# Neurospora crassa NCU04252 (SNARE docking complex subunit)

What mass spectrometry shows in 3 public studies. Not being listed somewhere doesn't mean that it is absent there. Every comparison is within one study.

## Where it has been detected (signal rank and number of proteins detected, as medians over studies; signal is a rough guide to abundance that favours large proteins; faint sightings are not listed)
conidia  no. 730 of 3600 (1 study)
mycelium  no. 950 of 3600 (1 study)
cultured cells  no. 1300 of 3200 (2 studies, 1100 to 1400)